# Trypanosoma brucei Tb927.3.740, ZFP family member, putative [Tb927.3.740:mRNA-p1]

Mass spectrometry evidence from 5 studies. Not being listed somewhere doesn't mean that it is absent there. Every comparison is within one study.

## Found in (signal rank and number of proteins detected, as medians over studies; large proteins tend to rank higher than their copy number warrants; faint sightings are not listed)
bloodstream form: no. 1500 of 3900 (1 study)
cultured cells: no. 1900 of 3600 (3 studies, 1600 to 2300)

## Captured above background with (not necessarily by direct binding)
streptavidin pull-downs of biotinylated proteins from Trypanosoma brucei bloodstream-form cells | PABP1-TurboID pull-down vs untagged wild-type control | quantified only in PABP1 bait (n=3)